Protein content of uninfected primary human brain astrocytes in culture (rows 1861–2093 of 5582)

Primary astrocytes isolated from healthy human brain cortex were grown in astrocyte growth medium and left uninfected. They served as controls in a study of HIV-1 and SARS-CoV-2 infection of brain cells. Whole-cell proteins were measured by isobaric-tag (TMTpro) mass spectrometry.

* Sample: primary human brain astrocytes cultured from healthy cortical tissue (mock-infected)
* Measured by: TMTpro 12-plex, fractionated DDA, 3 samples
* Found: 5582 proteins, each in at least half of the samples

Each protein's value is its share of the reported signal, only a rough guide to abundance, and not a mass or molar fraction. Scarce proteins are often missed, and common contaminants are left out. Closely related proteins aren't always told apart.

* SELENOS, Selenoprotein S [84 ppm]
* BST1, ADP-ribosyl cyclase/cyclic ADP-ribose hydrolase 2 [84 ppm]
* DRG1, Developmentally-regulated GTP-binding protein 1 [84 ppm]
* COPS5, COP9 signalosome complex subunit 5 [83 ppm]
* CD9, CD9 antigen [83 ppm]
* CD70, CD70 antigen [83 ppm]
* HEBP1, Heme-binding protein 1 [83 ppm]
* RAB5A, Ras-related protein Rab-5A [83 ppm]
* GOLGA3, Golgin subfamily A member 3 [83 ppm]
* CWC15, Spliceosome-associated protein CWC15 homolog [83 ppm]
* ARMCX3, Armadillo repeat-containing X-linked protein 3 [83 ppm]
* H1-3, Histone H1.3 [83 ppm]
* SWAP70, Switch-associated protein 70 [83 ppm]
* MXRA8, Matrix remodeling-associated protein 8 [83 ppm]
* CUL5, Cullin-5 [83 ppm]
* RALB, Ras-related protein Ral-B [83 ppm]
* POLDIP2, Polymerase delta-interacting protein 2 [83 ppm]
* FMR1, Fragile X messenger ribonucleoprotein 1 [83 ppm]
* SYNGR2, Synaptogyrin-2 [83 ppm]
* NDUFB4, NADH dehydrogenase [ubiquinone] 1 beta subcomplex subunit 4 [83 ppm]
* SPECC1L, Cytospin-A [82 ppm]
* LRRC15, Leucine-rich repeat-containing protein 15 [82 ppm]
* CHCHD6, MICOS complex subunit MIC25 [82 ppm]
* HDGFL3, Hepatoma-derived growth factor-related protein 3 [82 ppm]
* CLPB, Mitochondrial disaggregase [82 ppm]
* COPZ1, Coatomer subunit zeta-1 [82 ppm]
* ROCK2, Rho-associated protein kinase 2 [82 ppm]
* STBD1, Starch-binding domain-containing protein 1 [82 ppm]
* LYPLA2, Acyl-protein thioesterase 2 [82 ppm]
* EIF4G3, Eukaryotic translation initiation factor 4 gamma 3 [82 ppm]
* MRPL19, Large ribosomal subunit protein bL19m [82 ppm]
* NIBAN1, Protein Niban 1 [81 ppm]
* UBE2L3, Ubiquitin-conjugating enzyme E2 L3 [81 ppm]
* CMPK1, UMP-CMP kinase [81 ppm]
* ARL8A, ADP-ribosylation factor-like protein 8A [81 ppm]
* SNRNP40, U5 small nuclear ribonucleoprotein 40 kDa protein [81 ppm]
* MCM5, DNA replication licensing factor MCM5 [81 ppm]
* PGM2, Phosphopentomutase [81 ppm]
* MT-ATP6, ATP synthase F(0) complex subunit a [81 ppm]
* SLC16A1, Monocarboxylate transporter 1 [81 ppm]
* PEX14, Peroxisomal membrane protein PEX14 [81 ppm]
* OXSR1, Serine/threonine-protein kinase OSR1 [81 ppm]
* ADRM1, Proteasomal ubiquitin receptor ADRM1 [81 ppm]
* CLCN7, H(+)/Cl(-) exchange transporter 7 [81 ppm]
* RBM12B, RNA-binding protein 12B [81 ppm]
* NDUFB9, NADH dehydrogenase [ubiquinone] 1 beta subcomplex subunit 9 [81 ppm]
* ERH, Enhancer of rudimentary homolog [80 ppm]
* LLGL1, Lethal(2) giant larvae protein homolog 1 [80 ppm]
* CCDC124, Coiled-coil domain-containing protein 124 [80 ppm]
* CTR9, RNA polymerase-associated protein CTR9 homolog [80 ppm]
* FAU, Ubiquitin-like FUBI-ribosomal protein eS30 fusion protein [80 ppm]
* FAS, Tumor necrosis factor receptor superfamily member 6 [80 ppm]
* ZW10, Centromere/kinetochore protein zw10 homolog [80 ppm]
* MRPL17, Large ribosomal subunit protein bL17m [80 ppm]
* OXA1L, Mitochondrial inner membrane protein OXA1L [80 ppm]
* APOOL, MICOS complex subunit MIC27 [80 ppm]
* OSBP, Oxysterol-binding protein 1 [80 ppm]
* VBP1, Prefoldin subunit 3 [80 ppm]
* LSM6, U6 snRNA-associated Sm-like protein LSm6 [80 ppm]
* DHRS7B, Dehydrogenase/reductase SDR family member 7B [80 ppm]
* PLXND1, Plexin-D1 [79 ppm]
* NUFIP2, FMR1-interacting protein NUFIP2 [79 ppm]
* NUDT5, ADP-sugar pyrophosphatase [79 ppm]
* CTBP1, C-terminal-binding protein 1 [79 ppm]
* COPE, Coatomer subunit epsilon [79 ppm]
* SYMPK, Symplekin [79 ppm]
* PREB, Guanine nucleotide-exchange factor SEC12 [79 ppm]
* TXLNA, Alpha-taxilin [79 ppm]
* OTUB1, Ubiquitin thioesterase OTUB1 [79 ppm]
* CDC73, Parafibromin [79 ppm]
* ATXN2, Ataxin-2 [79 ppm]
* MCM3, DNA replication licensing factor MCM3 [79 ppm]
* NUP160, Nuclear pore complex protein Nup160 [79 ppm]
* CD276, CD276 antigen [79 ppm]
* NUP54, Nucleoporin p54 [79 ppm]
* PPP1CB, Serine/threonine-protein phosphatase PP1-beta catalytic subunit [79 ppm]
* ARMCX2, Armadillo repeat-containing X-linked protein 2 [79 ppm]
* ENO2, Gamma-enolase [79 ppm]
* ZNF326, DBIRD complex subunit ZNF326 [79 ppm]
* DHRS1, Dehydrogenase/reductase SDR family member 1 [79 ppm]
* MMP2, 72 kDa type IV collagenase [79 ppm]
* IDH3B, Isocitrate dehydrogenase [NAD] subunit beta, mitochondrial [79 ppm]
* EMC8, ER membrane protein complex subunit 8 [78 ppm]
* HDAC2, Histone deacetylase 2 [78 ppm]
* SPRYD4, SPRY domain-containing protein 4 [78 ppm]
* GALNS, N-acetylgalactosamine-6-sulfatase [78 ppm]
* PI4KA, Phosphatidylinositol 4-kinase alpha [78 ppm]
* MRPL1, Large ribosomal subunit protein uL1m [78 ppm]
* RNF40, E3 ubiquitin-protein ligase BRE1B [78 ppm]
* SH3PXD2B, SH3 and PX domain-containing protein 2B [78 ppm]
* CHMP1B, Charged multivesicular body protein 1b [78 ppm]
* DIS3, Exosome complex exonuclease RRP44 [78 ppm]
* EXOC7, Exocyst complex component 7 [78 ppm]
* OPTN, Optineurin [78 ppm]
* ACAT2, Acetyl-CoA acetyltransferase, cytosolic [77 ppm]
* SGSH, N-sulphoglucosamine sulphohydrolase [77 ppm]
* B3GAT3, Galactosylgalactosylxylosylprotein 3-beta-glucuronosyltransferase 3 [77 ppm]
* TRIP11, Thyroid receptor-interacting protein 11 [77 ppm]
* BPNT1, 3'(2'),5'-bisphosphate nucleotidase 1 [77 ppm]
* SRSF5, Serine/arginine-rich splicing factor 5 [77 ppm]
* HINT2, Adenosine 5'-monophosphoramidase HINT2 [77 ppm]
* CFL2, Cofilin-2 [77 ppm]
* EFHD2, EF-hand domain-containing protein D2 [77 ppm]
* TOR1AIP2, Torsin-1A-interacting protein 2 [77 ppm]
* MRPS7, Small ribosomal subunit protein uS7m [77 ppm]
* RAB8B, Ras-related protein Rab-8B [77 ppm]
* SCAMP4, Secretory carrier-associated membrane protein 4 [77 ppm]
* MRPL44, Large ribosomal subunit protein mL44 [77 ppm]
* C3, Complement C3 [77 ppm]
* PARP14, Protein mono-ADP-ribosyltransferase PARP14 [77 ppm]
* EFEMP1, EGF-containing fibulin-like extracellular matrix protein 1 [77 ppm]
* RAB11FIP5, Rab11 family-interacting protein 5 [77 ppm]
* PLXNB1, Plexin-B1 [76 ppm]
* FARSA, Phenylalanine--tRNA ligase alpha subunit [76 ppm]
* PPFIBP1, Liprin-beta-1 [76 ppm]
* TTYH3, Protein tweety homolog 3 [76 ppm]
* CPSF1, Cleavage and polyadenylation specificity factor subunit 1 [76 ppm]
* BAZ1B, Tyrosine-protein kinase BAZ1B [76 ppm]
* ACO1, Cytoplasmic aconitate hydratase [76 ppm]
* RBM17, Splicing factor 45 [76 ppm]
* ANXA7, Annexin A7 [76 ppm]
* PDGFRB, Platelet-derived growth factor receptor beta [76 ppm]
* CD274, Programmed cell death 1 ligand 1 [76 ppm]
* LARP7, La-related protein 7 [75 ppm]
* PITPNA, Phosphatidylinositol transfer protein alpha isoform [75 ppm]
* TMEM106B, Transmembrane protein 106B [75 ppm]
* TUBB4B, Tubulin beta-4B chain [75 ppm]
* NQO1, NAD(P)H dehydrogenase [quinone] 1 [75 ppm]
* TOMM40, Mitochondrial import receptor subunit TOM40 homolog [75 ppm]
* CHTOP, Chromatin target of PRMT1 protein [75 ppm]
* RRM1, Ribonucleoside-diphosphate reductase large subunit [75 ppm]
* MOXD1, DBH-like monooxygenase protein 1 [75 ppm]
* PRMT5, Protein arginine N-methyltransferase 5 [75 ppm]
* DES, Desmin [74 ppm]
* SOAT1, Sterol O-acyltransferase 1 [74 ppm]
* PES1, Pescadillo homolog [74 ppm]
* MAP2K1, Dual specificity mitogen-activated protein kinase kinase 1 [74 ppm]
* CYFIP1, Cytoplasmic FMR1-interacting protein 1 [74 ppm]
* MAPK3, Mitogen-activated protein kinase 3 [74 ppm]
* SAFB2, Scaffold attachment factor B2 [74 ppm]
* ATP6AP2, Renin receptor [74 ppm]
* MIPEP, Mitochondrial intermediate peptidase [74 ppm]
* MRPS22, Small ribosomal subunit protein mS22 [74 ppm]
* DAP3, Small ribosomal subunit protein mS29 [74 ppm]
* MRPL46, Large ribosomal subunit protein mL46 [74 ppm]
* TCIRG1, V-type proton ATPase 116 kDa subunit a 3 [74 ppm]
* ATP5ME, ATP synthase F(0) complex subunit e, mitochondrial [74 ppm]
* LPCAT1, Lysophosphatidylcholine acyltransferase 1 [73 ppm]
* IFIT1, Antiviral innate immune response effector IFIT1 [73 ppm]
* THOC1, THO complex subunit 1 [73 ppm]
* PIK3C2A, Phosphatidylinositol 4-phosphate 3-kinase C2 domain-containing subunit alpha [73 ppm]
* CNPY3, Protein canopy homolog 3 [73 ppm]
* STX5, Syntaxin-5 [73 ppm]
* GNL3, Guanine nucleotide-binding protein-like 3 [73 ppm]
* USP39, Ubiquitin carboxyl-terminal hydrolase 39 [73 ppm]
* MTAP, S-methyl-5'-thioadenosine phosphorylase [73 ppm]
* NUTF2, Nuclear transport factor 2 [73 ppm]
* HMGN4, High mobility group nucleosome-binding domain-containing protein 4 [73 ppm]
* RPA2, Replication protein A 32 kDa subunit [73 ppm]
* PTPA, Serine/threonine-protein phosphatase 2A activator [73 ppm]
* RSF1, Remodeling and spacing factor 1 [73 ppm]
* KYAT3, Kynurenine--oxoglutarate transaminase 3 [73 ppm]
* NAE1, NEDD8-activating enzyme E1 regulatory subunit [73 ppm]
* OGT, UDP-N-acetylglucosamine--peptide N-acetylglucosaminyltransferase 110 kDa subunit [72 ppm]
* MAP7D1, MAP7 domain-containing protein 1 [72 ppm]
* NMT1, Glycylpeptide N-tetradecanoyltransferase 1 [72 ppm]
* TMEM245, Transmembrane protein 245 [72 ppm]
* HNRNPLL, Heterogeneous nuclear ribonucleoprotein L-like [72 ppm]
* SLC35B2, Adenosine 3'-phospho 5'-phosphosulfate transporter 1 [72 ppm]
* CHERP, Calcium homeostasis endoplasmic reticulum protein [72 ppm]
* AKR1B10, Aldo-keto reductase family 1 member B10 [72 ppm]
* TOP2A, DNA topoisomerase 2-alpha [72 ppm]
* SQOR, Sulfide:quinone oxidoreductase, mitochondrial [72 ppm]
* UCHL5, Ubiquitin carboxyl-terminal hydrolase isozyme L5 [72 ppm]
* RHOT1, Mitochondrial Rho GTPase 1 [72 ppm]
* APOO, MICOS complex subunit MIC26 [72 ppm]
* VIRMA, Protein virilizer homolog [72 ppm]
* KDM1A, Lysine-specific histone demethylase 1A [72 ppm]
* WDR43, WD repeat-containing protein 43 [72 ppm]
* MICU1, Calcium uptake protein 1, mitochondrial [72 ppm]
* ACADSB, Short/branched chain specific acyl-CoA dehydrogenase, mitochondrial [72 ppm]
* PEF1, Peflin [72 ppm]
* BAG6, Large proline-rich protein BAG6 [71 ppm]
* DDAH1, N(G),N(G)-dimethylarginine dimethylaminohydrolase 1 [71 ppm]
* AUP1, Lipid droplet-regulating VLDL assembly factor AUP1 [71 ppm]
* ARFGAP3, ADP-ribosylation factor GTPase-activating protein 3 [71 ppm]
* ACOT8, Acyl-coenzyme A thioesterase 8 [71 ppm]
* ARID1A, AT-rich interactive domain-containing protein 1A [71 ppm]
* CAB39, Calcium-binding protein 39 [71 ppm]
* LAMTOR3, Ragulator complex protein LAMTOR3 [71 ppm]
* THYN1, Thymocyte nuclear protein 1 [71 ppm]
* NENF, Neudesin [71 ppm]
* IL6ST, Interleukin-6 receptor subunit beta [71 ppm]
* ARFIP1, Arfaptin-1 [71 ppm]
* XXYLT1, Xyloside xylosyltransferase 1 [71 ppm]
* PEX11B, Peroxisomal membrane protein 11B [71 ppm]
* MARCKSL1, MARCKS-related protein [71 ppm]
* TMEM87A, Transmembrane protein 87A [71 ppm]
* ZNF512, Zinc finger protein 512 [71 ppm]
* COX7A2L, Cytochrome c oxidase subunit 7A2-like, mitochondrial [71 ppm]
* GFPT1, Glutamine--fructose-6-phosphate aminotransferase [isomerizing] 1 [71 ppm]
* IGFBP2, Insulin-like growth factor-binding protein 2 [71 ppm]
* ANP32E, Acidic leucine-rich nuclear phosphoprotein 32 family member E [71 ppm]
* SRSF2, Serine/arginine-rich splicing factor 2 [71 ppm]
* FAM210B, Protein FAM210B, mitochondrial [71 ppm]
* PRPS1, Ribose-phosphate pyrophosphokinase 1 [71 ppm]
* DNAJC5, DnaJ homolog subfamily C member 5 [71 ppm]
* RUSF1, RUS family member 1 [70 ppm]
* TOM1L2, TOM1-like protein 2 [70 ppm]
* DYNC1LI1, Cytoplasmic dynein 1 light intermediate chain 1 [70 ppm]
* HSPA2, Heat shock-related 70 kDa protein 2 [70 ppm]
* RBM15, RNA-binding protein 15 [70 ppm]
* COL11A1, Collagen alpha-1(XI) chain [70 ppm]
* LUM, Lumican [70 ppm]
* SLFN5, Schlafen family member 5 [70 ppm]
* LANCL1, Glutathione S-transferase LANCL1 [70 ppm]
* GALNT1, Polypeptide N-acetylgalactosaminyltransferase 1 [70 ppm]
* TTLL12, Tubulin--tyrosine ligase-like protein 12 [70 ppm]
* RRP9, U3 small nucleolar RNA-interacting protein 2 [70 ppm]
* SLC7A1, High affinity cationic amino acid transporter 1 [70 ppm]
* PTRH2, Peptidyl-tRNA hydrolase 2, mitochondrial [70 ppm]
* CNPY4, Protein canopy homolog 4 [70 ppm]
* GHITM, Growth hormone-inducible transmembrane protein [69 ppm]
* VPS13C, Intermembrane lipid transfer protein VPS13C [69 ppm]
* POSTN, Periostin [69 ppm]
* MICALL1, MICAL-like protein 1 [69 ppm]
* COX7A2, Cytochrome c oxidase subunit 7A2, mitochondrial [69 ppm]
* SKIC3, Superkiller complex protein 3 [69 ppm]
* DBI, Acyl-CoA-binding protein [69 ppm]
* CDCP1, CUB domain-containing protein 1 [69 ppm]
* CD63, CD63 antigen [69 ppm]
* GMPR2, GMP reductase 2 [69 ppm]
* MYO9B, Unconventional myosin-IXb [69 ppm]